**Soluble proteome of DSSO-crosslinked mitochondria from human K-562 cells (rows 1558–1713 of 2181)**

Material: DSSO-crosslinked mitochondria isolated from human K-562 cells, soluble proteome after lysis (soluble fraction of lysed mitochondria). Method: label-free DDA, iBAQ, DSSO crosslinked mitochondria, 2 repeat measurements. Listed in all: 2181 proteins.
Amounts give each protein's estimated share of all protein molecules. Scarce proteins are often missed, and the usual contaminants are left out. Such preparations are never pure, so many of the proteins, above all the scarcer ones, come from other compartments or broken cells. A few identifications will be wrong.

| gene | accession | protein | share (ppm) | detected in | known location |
| --- | --- | --- | --- | --- | --- |
| TMEM41A | Q96HV5 | Transmembrane protein 41A | 9.3 | 2/2 | membrane |
| IQANK1 | A8MXQ7 | IQ motif and ankyrin repeat domain-containing protein 1 | 9.3 | 2/2 |  |
| COL23A1 | Q86Y22 | Collagen alpha-1(XXIII) chain | 9.3 | 2/2 | cell membrane |
| CD46 | P15529 | Membrane cofactor protein | 9.2 | 2/2 | cytoplasmic vesicle and secretory vesicle |
| PIP4K2C | Q8TBX8 | Phosphatidylinositol 5-phosphate 4-kinase type-2 gamma | 9.2 | 2/2 | endoplasmic reticulum and cytoplasm |
| CLCC1 | Q96S66 | Chloride channel CLIC-like protein 1 | 9.2 | 2/2 | endoplasmic reticulum |
| CCDC51 | Q96ER9 | Mitochondrial potassium channel | 9.1 | 2/2 | mitochondrion |
| RPA2 | P15927 | Replication protein A 32 kDa subunit | 9.1 | 2/2 | nucleus and pml body |
| GOLIM4 | O00461 | Golgi integral membrane protein 4 | 9.1 | 2/2 | Golgi and endosome membrane |
| CLN6 | Q9NWW5 | Ceroid-lipofuscinosis neuronal protein 6 | 9 | 2/2 | endoplasmic reticulum |
| CEPT1 | Q9Y6K0 | Choline/ethanolaminephosphotransferase 1 | 9 | 2/2 | endoplasmic reticulum and nucleus |
| RBBP7/RBBP4 | Q16576 | Histone-binding protein RBBP7 | 9 | 2/2 | nucleus |
| SLC25A15 | Q9Y619 | Mitochondrial ornithine transporter 1 | 9 | 2/2 | mitochondrion |
| STXBP1 | P61764 | Syntaxin-binding protein 1 | 9 | 2/2 | cytoplasm and cytosol |
| RAB31 | Q13636 | Ras-related protein Rab-31 | 8.9 | 2/2 | Golgi and early endosome |
| ATP7A | Q04656 | Copper-transporting ATPase 1 | 8.9 | 2/2 | Golgi and cell membrane |
| FPGS | Q05932 | Folylpolyglutamate synthase, mitochondrial | 8.9 | 2/2 | mitochondrion and cytoplasm |
| HNRNPAB | Q99729 | Heterogeneous nuclear ribonucleoprotein A/B | 8.8 | 2/2 | nucleus and cytoplasm |
| MFN2 | O95140 | Mitofusin-2 | 8.8 | 2/2 | mitochondrion |
| SELENOF | O60613 | Selenoprotein F | 8.7 | 2/2 | endoplasmic reticulum |
| UXS1 | Q8NBZ7 | UDP-glucuronic acid decarboxylase 1 | 8.7 | 2/2 | Golgi |
| TRAM1 | Q15629 | Translocating chain-associated membrane protein 1 | 8.7 | 2/2 | endoplasmic reticulum |
| KIAA2013 | Q8IYS2 | Uncharacterized protein KIAA2013 | 8.7 | 2/2 | membrane |
| PVR | P15151 | Poliovirus receptor | 8.7 | 2/2 | cell membrane and secreted |
| NDC1 | Q9BTX1 | Nucleoporin NDC1 | 8.7 | 2/2 | nucleus and nuclear pore complex |
| TRAPPC3 | O43617 | Trafficking protein particle complex subunit 3 | 8.7 | 1/2 | Golgi and endoplasmic reticulum |
| FASN | P49327 | Fatty acid synthase | 8.6 | 2/2 | cytoplasm and melanosome |
| EIF4G1 | Q04637 | Eukaryotic translation initiation factor 4 gamma 1 | 8.6 | 2/2 | cytoplasm and nucleus |
| SLC37A4 | O43826 | Glucose-6-phosphate exchanger SLC37A4 | 8.6 | 2/2 | endoplasmic reticulum |
| LACTB2 | Q53H82 | Endoribonuclease LACTB2 | 8.5 | 2/2 | mitochondrion |
| OGFOD3 | Q6PK18 | 2-oxoglutarate and iron-dependent oxygenase domain-containing protein 3 | 8.5 | 2/2 | membrane |
| TSPAN18 | Q96SJ8 | Tetraspanin-18 | 8.5 | 1/2 | membrane |
| HRAS | P01112 | GTPase HRas | 8.5 | 2/2 | cell membrane and Golgi |
| HDLBP | Q00341 | Vigilin | 8.4 | 2/2 | cytoplasm and nucleus |
| EHD1 | Q9H4M9 | EH domain-containing protein 1 | 8.4 | 2/2 | recycling endosome membrane and early endosome membrane |
| RINT1 | Q6NUQ1 | RAD50-interacting protein 1 | 8.3 | 2/2 | cytoplasm and endoplasmic reticulum |
| PPP1R9B | Q96SB3 | Neurabin-2 | 8.2 | 2/2 | cytoplasm and cytoskeleton |
| TXNL1 | O43396 | Thioredoxin-like protein 1 | 8.2 | 2/2 | cytoplasm and nucleus |
| ODR4 | Q5SWX8 | Protein odr-4 homolog | 8.2 | 2/2 | membrane |
| ADGRE5 | P48960 | Adhesion G protein-coupled receptor E5 | 8.2 | 2/2 | cell membrane and secreted |
| GSTO1 | P78417 | Glutathione S-transferase omega-1 | 8.2 | 2/2 | cytoplasm and cytosol |
| CHDH | Q8NE62 | Choline dehydrogenase, mitochondrial | 8.1 | 2/2 | mitochondrion |
| CREG1 | O75629 | Protein CREG1 | 8.1 | 2/2 | secreted |
| SMIM8 | Q96KF7 | Small integral membrane protein 8 | 8.1 | 1/2 | membrane |
| FUCA1 | P04066 | Tissue alpha-L-fucosidase | 8.1 | 2/2 | lysosome |
| PCYOX1L | Q8NBM8 | Prenylcysteine oxidase 1-like | 8.1 | 2/2 | secreted |
| EPB41L5 | Q9HCM4 | Band 4.1-like protein 5 | 8 | 2/2 | cytoplasm and cell junction |
| STRN | O43815 | Striatin | 8 | 2/2 | cytoplasm and membrane |
| IGSF8 | Q969P0 | Immunoglobulin superfamily member 8 | 8 | 2/2 | cell membrane |
| EEF1E1 | O43324 | Eukaryotic translation elongation factor 1 epsilon-1 | 8 | 2/2 | cytoplasm and cytosol |
| RTCB | Q9Y3I0 | RNA-splicing ligase RtcB homolog | 7.9 | 2/2 | nucleus and cytoplasm |
| EIF2S2 | P20042 | Eukaryotic translation initiation factor 2 subunit 2 | 7.9 | 2/2 | cytoplasm and cytosol |
| EIF3J | O75822 | Eukaryotic translation initiation factor 3 subunit J | 7.8 | 2/2 | cytoplasm |
| MTPN | P58546 | Myotrophin | 7.8 | 1/2 | cytoplasm and nucleus |
| CSNK2B | P67870 | Casein kinase II subunit beta | 7.8 | 2/2 | nucleus |
| DIP2B | Q9P265 | Disco-interacting protein 2 homolog B | 7.8 | 2/2 | cell projection and dendrite |
| C1GALT1C1 | Q96EU7 | C1GALT1-specific chaperone 1 | 7.8 | 2/2 | membrane |
| POLG | P54098 | DNA polymerase subunit gamma-1 | 7.8 | 2/2 | mitochondrion |
| MANBA | O00462 | Beta-mannosidase | 7.8 | 2/2 | lysosome |
| LMAN2L | Q9H0V9 | VIP36-like protein | 7.8 | 2/2 | endoplasmic reticulum and Golgi |
| RUVBL2 | Q9Y230 | RuvB-like 2 | 7.8 | 2/2 | nucleus and nucleoplasm |
| PLA2G15 | Q8NCC3 | Lysosomal phospholipase A and acyltransferase | 7.7 | 2/2 | lysosome and secreted |
| LMTK2 | Q8IWU2 | Serine/threonine-protein kinase LMTK2 | 7.7 | 1/2 | membrane |
| ABCC1 | P33527 | Multidrug resistance-associated protein 1 | 7.7 | 2/2 | cell membrane and basolateral cell membrane |
| DHRS7 | Q9Y394 | Dehydrogenase/reductase SDR family member 7 | 7.7 | 2/2 | endoplasmic reticulum |
| SEPTIN8 | Q92599 | Septin-8 | 7.6 | 2/2 | cytoplasm and cytoskeleton |
| ARPC3 | O15145 | Actin-related protein 2/3 complex subunit 3 | 7.6 | 2/2 | cytoplasm and cytoskeleton |
| SLC39A3 | Q9BRY0 | Zinc transporter ZIP3 | 7.6 | 1/2 | cell membrane and apical cell membrane |
| EPS15L1 | Q9UBC2 | Epidermal growth factor receptor substrate 15-like 1 | 7.6 | 2/2 | cell membrane and nucleus |
| ERGIC2 | Q96RQ1 | Endoplasmic reticulum-Golgi intermediate compartment protein 2 | 7.6 | 2/2 | endoplasmic reticulum and Golgi |
| PKP3 | Q9Y446 | Plakophilin-3 | 7.6 | 2/2 | nucleus and cell junction |
| PSMA4 | P25789 | Proteasome subunit alpha type-4 | 7.6 | 2/2 | cytoplasm and nucleus |
| DECR2 | Q9NUI1 | Peroxisomal 2,4-dienoyl-CoA reductase [(3E)-enoyl-CoA-producing] | 7.6 | 2/2 | peroxisome |
| SNX6 | Q9UNH7 | Sorting nexin-6 | 7.5 | 2/2 | early endosome and early endosome membrane |
| ALG9 | Q9H6U8 | Alpha-1,2-mannosyltransferase ALG9 | 7.5 | 2/2 | endoplasmic reticulum |
| ZDHHC17 | Q8IUH5 | Palmitoyltransferase ZDHHC17 | 7.5 | 2/2 | Golgi and cytoplasmic vesicle membrane |
| PLXNA1 | Q9UIW2 | Plexin-A1 | 7.5 | 2/2 | cell membrane |
| DHRS13 | Q6UX07 | Dehydrogenase/reductase SDR family member 13 | 7.4 | 2/2 | secreted |
| ACTR2 | P61160 | Actin-related protein 2 | 7.4 | 2/2 | cytoplasm and cytoskeleton |
| GPAT4 | Q86UL3 | Glycerol-3-phosphate acyltransferase 4 | 7.4 | 2/2 | endoplasmic reticulum |
| ELOC | Q15369 | Elongin-C | 7.4 | 1/2 | nucleus |
| NAGLU | P54802 | Alpha-N-acetylglucosaminidase | 7.4 | 2/2 | lysosome |
| PSMD14 | O00487 | 26S proteasome non-ATPase regulatory subunit 14 | 7.3 | 2/2 |  |
| PSMA7/PSMA8 | O14818 | Proteasome subunit alpha type-7 | 7.3 | 2/2 | cytoplasm and nucleus |
| MCL1 | Q07820 | Induced myeloid leukemia cell differentiation protein Mcl-1 | 7.3 | 2/2 | membrane and cytoplasm |
| EPHX1 | P07099 | Epoxide hydrolase 1 | 7.3 | 2/2 | microsome membrane and endoplasmic reticulum |
| RHBDD1 | Q8TEB9 | Rhomboid-related protein 4 | 7.3 | 2/2 | endoplasmic reticulum and mitochondrion |
| GNPTG | Q9UJJ9 | N-acetylglucosamine-1-phosphotransferase subunit gamma | 7.3 | 2/2 | secreted and Golgi |
| EXOC3 | O60645 | Exocyst complex component 3 | 7.3 | 2/2 | cytoplasm and perinuclear region |
| ARGLU1 | Q9NWB6 | Arginine and glutamate-rich protein 1 | 7.2 | 2/2 | nucleus and chromosome |
| ABCC4 | O15439 | ATP-binding cassette sub-family C member 4 | 7.2 | 2/2 | basolateral cell membrane and apical cell membrane |
| USP24 | Q9UPU5 | Ubiquitin carboxyl-terminal hydrolase 24 | 7.2 | 2/2 |  |
| RARS1 | P54136 | Arginine--tRNA ligase, cytoplasmic | 7.2 | 2/2 | cytoplasm and cytosol |
| BTN2A1/BTN2A2 | Q7KYR7 | Butyrophilin subfamily 2 member A1 | 7.2 | 2/2 | membrane |
| LAMB1 | P07942 | Laminin subunit beta-1 | 7.2 | 2/2 | secreted and extracellular space |
| SLC5A6 | Q9Y289 | Sodium-dependent multivitamin transporter | 7.1 | 2/2 | cell membrane and apical cell membrane |
| EXTL2 | Q9UBQ6 | Exostosin-like 2 | 7.1 | 2/2 | endoplasmic reticulum and secreted |
| BORCS6 | Q96GS4 | BLOC-1-related complex subunit 6 | 7.1 | 2/2 | lysosome |
| PREPL | Q4J6C6 | Prolyl endopeptidase-like | 7 | 2/2 | cytoplasm and cytosol |
| PRKDC | P78527 | DNA-dependent protein kinase catalytic subunit | 7 | 2/2 | nucleus and nucleolus |
| ARL1 | P40616 | ADP-ribosylation factor-like protein 1 | 7 | 2/2 | Golgi and membrane |
| CORO1B | Q9BR76 | Coronin-1B | 7 | 2/2 | cytoplasm and cytoskeleton |
| XPR1 | Q9UBH6 | Solute carrier family 53 member 1 | 6.9 | 2/2 | cell membrane |
| ESD | P10768 | S-formylglutathione hydrolase | 6.9 | 2/2 | cytoplasm and cytoplasmic vesicle |
| FUT8 | Q9BYC5 | Alpha-(1,6)-fucosyltransferase | 6.9 | 2/2 | Golgi |
| NAPG | Q99747 | Gamma-soluble NSF attachment protein | 6.9 | 2/2 | membrane and Golgi |
| MEAK7 | Q6P9B6 | MTOR-associated protein MEAK7 | 6.8 | 2/2 | membrane and cytoplasm |
| APOL2 | Q9BQE5 | Apolipoprotein L2 | 6.8 | 2/2 | cytoplasm |
| ERMP1 | Q7Z2K6 | Endoplasmic reticulum metallopeptidase 1 | 6.8 | 2/2 | endoplasmic reticulum |
| CD69 | Q07108 | Early activation antigen CD69 | 6.8 | 2/2 | cell membrane |
| CAPRIN1 | Q14444 | Caprin-1 | 6.8 | 2/2 | cytoplasm and cytoplasmic ribonucleoprotein granule |
| SUPT16H | Q9Y5B9 | FACT complex subunit SPT16 | 6.8 | 2/2 | nucleus and chromosome |
| SLC30A7 | Q8NEW0 | Zinc transporter 7 | 6.7 | 1/2 | Golgi and cytoplasmic vesicle |
| AIFM2 | Q9BRQ8 | Ferroptosis suppressor protein 1 | 6.7 | 2/2 | lipid droplet and cell membrane |
| CLINT1 | Q14677 | Clathrin interactor 1 | 6.7 | 2/2 | cytoplasm and perinuclear region |
| PIP4K2B | P78356 | Phosphatidylinositol 5-phosphate 4-kinase type-2 beta | 6.6 | 2/2 | endoplasmic reticulum and cell membrane |
| AMFR | Q9UKV5 | E3 ubiquitin-protein ligase AMFR | 6.6 | 2/2 | endoplasmic reticulum |
| CMBL | Q96DG6 | Carboxymethylenebutenolidase homolog | 6.5 | 2/2 | cytoplasm and cytosol |
| SCARB2 | Q14108 | Lysosome membrane protein 2 | 6.5 | 2/2 | lysosome |
| DGCR2 | P98153 | Integral membrane protein DGCR2/IDD | 6.5 | 2/2 | membrane |
| HNRNPF | P52597 | Heterogeneous nuclear ribonucleoprotein F | 6.5 | 2/2 | nucleus and nucleoplasm |
| EIF3F | O00303 | Eukaryotic translation initiation factor 3 subunit F | 6.5 | 1/2 | cytoplasm |
| NUDT5 | Q9UKK9 | ADP-sugar pyrophosphatase | 6.5 | 2/2 | nucleus |
| BAX | Q07812 | Apoptosis regulator BAX | 6.5 | 2/2 | mitochondrion and cytoplasm |
| PACSIN2 | Q9UNF0 | Protein kinase C and casein kinase substrate in neurons protein 2 | 6.5 | 2/2 | cytoplasm and cytoskeleton |
| SERPINB6 | P35237 | Serpin B6 | 6.4 | 2/2 | cytoplasm |
| TOMM40L | Q969M1 | Mitochondrial import receptor subunit TOM40B | 6.4 | 2/2 | mitochondrion |
| MAPK1 | P28482 | Mitogen-activated protein kinase 1 | 6.4 | 2/2 | cytoplasm and cytoskeleton |
| TOP1/TOP1MT | P11387 | DNA topoisomerase 1 | 6.4 | 2/2 | nucleus and nucleolus |
| SRP72 | O76094 | Signal recognition particle subunit SRP72 | 6.4 | 2/2 | cytoplasm and endoplasmic reticulum |
| CCNY | Q8ND76 | Cyclin-Y | 6.3 | 2/2 | cell membrane and nucleus |
| PDCD6 | O75340 | Programmed cell death protein 6 | 6.3 | 2/2 | endoplasmic reticulum and cytoplasmic vesicle |
| ANK1 | P16157 | Ankyrin-1 | 6.3 | 2/2 | cytoplasm and cytoskeleton |
| NAA10 | P41227 | N-alpha-acetyltransferase 10 | 6.2 | 2/2 | cytoplasm and nucleus |
| DBN1 | Q16643 | Drebrin | 6.2 | 2/2 | cytoplasm and cell projection |
| GART | P22102 | Trifunctional purine biosynthetic protein adenosine-3 | 6.2 | 2/2 |  |
| STX17 | P56962 | Syntaxin-17 | 6.2 | 2/2 | endoplasmic reticulum and smooth endoplasmic reticulum membrane |
| MFGE8 | Q08431 | Lactadherin | 6.2 | 2/2 | membrane and secreted |
| EHBP1L1 | Q8N3D4 | EH domain-binding protein 1-like protein 1 | 6.2 | 2/2 | endosome |
| LEMD3 | Q9Y2U8 | Inner nuclear membrane protein Man1 | 6.2 | 2/2 | nucleus |
| AGPAT3 | Q9NRZ7 | 1-acyl-sn-glycerol-3-phosphate acyltransferase gamma | 6.2 | 2/2 | endoplasmic reticulum and nucleus |
| QPCTL | Q9NXS2 | Glutaminyl-peptide cyclotransferase-like protein | 6.1 | 2/2 | Golgi |
| PEX11B | O96011 | Peroxisomal membrane protein 11B | 6.1 | 2/2 | peroxisome |
| UBE2I | P63279 | SUMO-conjugating enzyme UBC9 | 6.1 | 2/2 | nucleus and cytoplasm |
| PARP16 | Q8N5Y8 | Protein mono-ADP-ribosyltransferase PARP16 | 6.1 | 2/2 | endoplasmic reticulum |
| EIF3D | O15371 | Eukaryotic translation initiation factor 3 subunit D | 6.1 | 2/2 | cytoplasm |
| LPCAT3 | Q6P1A2 | Lysophospholipid acyltransferase 5 | 6.1 | 2/2 | endoplasmic reticulum |
| MAN1A2 | O60476 | Mannosyl-oligosaccharide 1,2-alpha-mannosidase IB | 6.1 | 2/2 | Golgi |
| TNFRSF8 | P28908 | Tumor necrosis factor receptor superfamily member 8 | 6.1 | 2/2 | cell membrane and cytoplasm |
| B3GNT2 | Q9NY97 | N-acetyllactosaminide beta-1,3-N-acetylglucosaminyltransferase 2 | 6.1 | 2/2 | Golgi |
| RSU1 | Q15404 | Ras suppressor protein 1 | 6.1 | 2/2 |  |
| TSPAN14 | Q8NG11 | Tetraspanin-14 | 6 | 2/2 | cell membrane |
| PSMC3 | P17980 | 26S proteasome regulatory subunit 6A | 6 | 2/2 | cytoplasm and nucleus |
| FBXL20 | Q96IG2 | F-box/LRR-repeat protein 20 | 6 | 2/2 | cytoplasm |
| MAN1B1 | Q9UKM7 | Endoplasmic reticulum mannosyl-oligosaccharide 1,2-alpha-mannosidase | 5.9 | 2/2 | endoplasmic reticulum |
| SLC25A25 | Q6KCM7 | Mitochondrial adenyl nucleotide antiporter SLC25A25 | 5.9 | 2/2 | mitochondrion |